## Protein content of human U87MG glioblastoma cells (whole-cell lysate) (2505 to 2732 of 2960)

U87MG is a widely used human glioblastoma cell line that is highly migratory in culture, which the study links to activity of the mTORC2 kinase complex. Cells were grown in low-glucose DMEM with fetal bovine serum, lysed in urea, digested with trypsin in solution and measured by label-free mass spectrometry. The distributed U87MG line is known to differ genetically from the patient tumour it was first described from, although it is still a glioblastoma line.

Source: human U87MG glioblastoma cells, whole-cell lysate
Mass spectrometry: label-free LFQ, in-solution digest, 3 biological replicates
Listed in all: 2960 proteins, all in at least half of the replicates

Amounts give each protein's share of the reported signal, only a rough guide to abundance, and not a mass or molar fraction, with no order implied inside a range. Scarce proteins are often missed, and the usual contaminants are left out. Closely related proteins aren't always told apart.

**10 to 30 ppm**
gene	description
ABCF1	ATP-binding cassette sub-family F member 1
ALDH4A1	Delta-1-pyrroline-5-carboxylate dehydrogenase, mitochondrial
ATG16L1	Autophagy-related protein 16-1
BDH2	Dehydrogenase/reductase SDR family member 6
C11orf68	UPF0696 protein C11orf68
CCNY	Cyclin-Y
CLCN7	H(+)/Cl(-) exchange transporter 7
COG1	Conserved oligomeric Golgi complex subunit 1
COQ9	Ubiquinone biosynthesis protein COQ9, mitochondrial
DDX24	ATP-dependent RNA helicase DDX24
DNAJC17	DnaJ homolog subfamily C member 17
FKBP9	Peptidyl-prolyl cis-trans isomerase FKBP9
GALNS	N-acetylgalactosamine-6-sulfatase
GLB1	Beta-galactosidase
GPD1L	Glycerol-3-phosphate dehydrogenase 1-like protein
GSK3A	Glycogen synthase kinase-3 alpha
HEXIM1	Protein HEXIM1
IGSF8	Immunoglobulin superfamily member 8
LARP4	La-related protein 4
LARP7	La-related protein 7
LPCAT1	Lysophosphatidylcholine acyltransferase 1
LRRC8A	Volume-regulated anion channel subunit LRRC8A
LSM1	U6 snRNA-associated Sm-like protein LSm1
LSM6	U6 snRNA-associated Sm-like protein LSm6
MIPEP	Mitochondrial intermediate peptidase
MRPL14	Large ribosomal subunit protein uL14m
MSH6	DNA mismatch repair protein Msh6
MYH10	Myosin-10
NCAPG	Condensin complex subunit 3
NEK7	Serine/threonine-protein kinase Nek7
OGA	Protein O-GlcNAcase
OSBPL9	Oxysterol-binding protein-related protein 9
PBK	Lymphokine-activated killer T-cell-originated protein kinase
PIGT	GPI-anchor transamidase component PIGT
PPM1A	Protein phosphatase 1A
PPP2R5E	Serine/threonine-protein phosphatase 2A 56 kDa regulatory subunit epsilon isoform
PUM3	Pumilio homolog 3
RAB22A	Ras-related protein Rab-22A
RBM26	RNA-binding protein 26
RCL1	RNA 3'-terminal phosphate cyclase-like protein
RPF2	Ribosome production factor 2 homolog
SEZ6L2	Seizure 6-like protein 2
SLC44A1	Choline transporter-like protein 1
STUB1	E3 ubiquitin-protein ligase CHIP
STX10	Syntaxin-10
TAP1	Antigen peptide transporter 1
TATDN1	Deoxyribonuclease TATDN1
TMEM132A	Transmembrane protein 132A
TNS3	Tensin-3
UBE2K	Ubiquitin-conjugating enzyme E2 K
UBLCP1	Ubiquitin-like domain-containing CTD phosphatase 1
XRCC1	DNA repair protein XRCC1

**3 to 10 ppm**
gene name	protein
AASDHPPT	L-aminoadipate-semialdehyde dehydrogenase-phosphopantetheinyl transferase
ABCB6	ATP-binding cassette sub-family B member 6
ABHD12	Lysophosphatidylserine lipase ABHD12
ABRAXAS2	BRISC complex subunit Abraxas 2
ACOX1	Peroxisomal acyl-coenzyme A oxidase 1
ADD3	Gamma-adducin
AKAP8	A-kinase anchor protein 8
ALG5	Dolichyl-phosphate beta-glucosyltransferase
ANAPC2	Anaphase-promoting complex subunit 2
AP1S1	AP-1 complex subunit sigma-1A
APOL2	Apolipoprotein L2
AQR	RNA helicase aquarius
ARAP1	Arf-GAP with Rho-GAP domain, ANK repeat and PH domain-containing protein 1
ARFIP2	Arfaptin-2
AUP1	Lipid droplet-regulating VLDL assembly factor AUP1
BAIAP2	BAR/IMD domain-containing adapter protein 2
BCAS2	Pre-mRNA-splicing factor SPF27
BCAT2	Branched-chain-amino-acid aminotransferase, mitochondrial
BCL2L13	Bcl-2-like protein 13
BORCS6	BLOC-1-related complex subunit 6
BRAT1	Integrator complex assembly factor BRAT1
BRK1	Protein BRICK1
C8orf82	UPF0598 protein C8orf82
CADPS	Calcium-dependent secretion activator 1
CAPN5	Calpain-5
CASP1	Caspase-1
CBS	Cystathionine beta-synthase
CCAR1	Cell division cycle and apoptosis regulator protein 1
CD109	CD109 antigen
CD99L2	CD99 antigen-like protein 2
CEBPZ	CCAAT/enhancer-binding protein zeta
CELF1	CUGBP Elav-like family member 1
CHCHD1	Small ribosomal subunit protein mS37
CHMP4A	Charged multivesicular body protein 4a
CHMP7	Charged multivesicular body protein 7
CIAO2A	Cytosolic iron-sulfur assembly component 2A
CLASP2	CLIP-associating protein 2
CLPTM1	Putative lipid scramblase CLPTM1
COG4	Conserved oligomeric Golgi complex subunit 4
CREB1	Cyclic AMP-responsive element-binding protein 1
CRYZL1	Quinone oxidoreductase-like protein 1
DAG1	Dystroglycan 1
DBN1	Drebrin
DCAF7	DDB1- and CUL4-associated factor 7
DIPK2A	Divergent protein kinase domain 2A
DPP9	Dipeptidyl peptidase 9
DRAP1	Dr1-associated corepressor
DTNA	Dystrobrevin alpha
DTX3L	E3 ubiquitin-protein ligase DTX3L
DUSP12	Dual specificity protein phosphatase 12
EIF2AK2	Interferon-induced, double-stranded RNA-activated protein kinase
EIF4EBP1	Eukaryotic translation initiation factor 4E-binding protein 1
EMC7	Endoplasmic reticulum membrane protein complex subunit 7
EPS8	Epidermal growth factor receptor kinase substrate 8
ERGIC2	Endoplasmic reticulum-Golgi intermediate compartment protein 2
EXOG	Nuclease EXOG, mitochondrial
EXOSC1	Exosome complex component CSL4
EXOSC10	Exosome complex component 10
EXOSC9	Exosome complex component RRP45
FASTKD2	FAST kinase domain-containing protein 2, mitochondrial
FBXO7	F-box only protein 7
FNDC3B	Fibronectin type III domain-containing protein 3B
GALNT7	N-acetylgalactosaminyltransferase 7
GCC2	GRIP and coiled-coil domain-containing protein 2
GGCT	Gamma-glutamylcyclotransferase
GIT2	ARF GTPase-activating protein GIT2
GLYR1	Cytokine-like nuclear factor N-PAC
GMPR2	GMP reductase 2
GNG2	Guanine nucleotide-binding protein G(I)/G(S)/G(O) subunit gamma-2
GOLGA5	Golgin subfamily A member 5
GOLIM4	Golgi integral membrane protein 4
GTPBP1	GTP-binding protein 1
HBS1L	HBS1-like protein
HMGCS1	Hydroxymethylglutaryl-CoA synthase, cytoplasmic
HPF1	Histone PARylation factor 1
HSDL1	Inactive hydroxysteroid dehydrogenase-like protein 1
ICAM1	Intercellular adhesion molecule 1
IDI1	Isopentenyl-diphosphate Delta-isomerase 1
INTS5	Integrator complex subunit 5
ISY1	Pre-mRNA-splicing factor ISY1 homolog
KRI1	Protein KRI1 homolog
KTI12	Protein KTI12 homolog
LAMA5	Laminin subunit alpha-5
LAMB1	Laminin subunit beta-1
LIG3	DNA ligase 3
LOX	Protein-lysine 6-oxidase
LRRFIP2	Leucine-rich repeat flightless-interacting protein 2
LUC7L	Putative RNA-binding protein Luc7-like 1
LUZP1	Leucine zipper protein 1
MAGOHB	Protein mago nashi homolog 2
METTL13	eEF1A lysine and N-terminal methyltransferase
MICAL2	[F-actin]-monooxygenase MICAL2
MMGT1	ER membrane protein complex subunit 5
MOCS3	Adenylyltransferase and sulfurtransferase MOCS3
MRPL16	Large ribosomal subunit protein uL16m
MRPL20	Large ribosomal subunit protein bL20m
MRPL21	Large ribosomal subunit protein bL21m
MRPL48	Large ribosomal subunit protein mL48
MRPS30	Large ribosomal subunit protein mL65
MRPS35	Small ribosomal subunit protein mS35
MYCBP2	E3 ubiquitin-protein ligase MYCBP2
NCBP1	Nuclear cap-binding protein subunit 1
NDC1	Nucleoporin NDC1
NHLRC2	NHL repeat-containing protein 2
NQO2	Ribosyldihydronicotinamide dehydrogenase [quinone]
NRAS	GTPase NRas
NT5C	5'(3')-deoxyribonucleotidase, cytosolic type
NUDCD1	NudC domain-containing protein 1
NUDT16	U8 snoRNA-decapping enzyme
NUP107	Nuclear pore complex protein Nup107
NUP35	Nucleoporin NUP35
NUP37	Nucleoporin Nup37
PANK4	4'-phosphopantetheine phosphatase
POGLUT1	Protein O-glucosyltransferase 1
POLDIP3	Polymerase delta-interacting protein 3
PPIC	Peptidyl-prolyl cis-trans isomerase C
PPP1R21	Protein phosphatase 1 regulatory subunit 21
PPP4R1	Serine/threonine-protein phosphatase 4 regulatory subunit 1
PRCP	Lysosomal Pro-X carboxypeptidase
PWP2	Periodic tryptophan protein 2 homolog
PYCR3	Pyrroline-5-carboxylate reductase 3
RABGGTB	Geranylgeranyl transferase type-2 subunit beta
RABL6	Rab-like protein 6
RBM15	RNA-binding protein 15
RDH13	Retinol dehydrogenase 13
RHOT2	Mitochondrial Rho GTPase 2
RIMOC1	RAB7A-interacting MON1-CCZ1 complex subunit 1
RIOK2	Serine/threonine-protein kinase RIO2
RNF170	E3 ubiquitin-protein ligase RNF170
RTN4IP1	NAD(P)H oxidoreductase RTN4IP1, mitochondrial
RUFY3	Protein RUFY3
SEPTIN10	Septin-10
SHTN1	Shootin-1
SLC12A4	Solute carrier family 12 member 4
SLC25A4	ADP/ATP translocase 1
SMARCA4	SWI/SNF-related matrix-associated actin-dependent regulator of chromatin subfamily A member 4
SMARCE1	SWI/SNF-related matrix-associated actin-dependent regulator of chromatin subfamily E member 1
SMN1	Survival motor neuron protein
SMPD1	Sphingomyelin phosphodiesterase
SMYD5	Protein-lysine N-trimethyltransferase SMYD5
SRRM1	Serine/arginine repetitive matrix protein 1
STK11IP	Serine/threonine-protein kinase 11-interacting protein
STRN4	Striatin-4
SUPT6H	Transcription elongation factor SPT6
SURF1	Surfeit locus protein 1
SYNC	Syncoilin
TELO2	Telomere length regulation protein TEL2 homolog
THOC1	THO complex subunit 1
THUMPD1	THUMP domain-containing protein 1
THUMPD3	tRNA (guanine(6)-N(2))-methyltransferase THUMP3
THYN1	Thymocyte nuclear protein 1
TMED1	Transmembrane emp24 domain-containing protein 1
TOM1L2	TOM1-like protein 2
TOR1B	Torsin-1B
TRIM2	Tripartite motif-containing protein 2
TRMT1	tRNA (guanine(26)-N(2))-dimethyltransferase
TRMT1L	tRNA (guanine(27)-N(2))-dimethyltransferase
TUBGCP3	Gamma-tubulin complex component 3
UAP1	UDP-N-acetylhexosamine pyrophosphorylase
UBE2H	Ubiquitin-conjugating enzyme E2 H
UBE4B	Ubiquitin conjugation factor E4 B
UBR5	E3 ubiquitin-protein ligase UBR5
USP8	Ubiquitin carboxyl-terminal hydrolase 8
UTP14A	U3 small nucleolar RNA-associated protein 14 homolog A
UTP25	U3 small nucleolar RNA-associated protein 25 homolog
VCPIP1	Deubiquitinating protein VCPIP1
VGF	Neurosecretory protein VGF
VPS33B	Vacuolar protein sorting-associated protein 33B
VPS41	Vacuolar protein sorting-associated protein 41 homolog
VTI1B	Vesicle transport through interaction with t-SNAREs homolog 1B
WDR54	WD repeat-containing protein 54
WDR75	WD repeat-containing protein 75
WRNIP1	ATPase WRNIP1
ZC3H14	Zinc finger CCCH domain-containing protein 14
ZNF622	Cytoplasmic 60S subunit biogenesis factor ZNF622
ZW10	Centromere/kinetochore protein zw10 homolog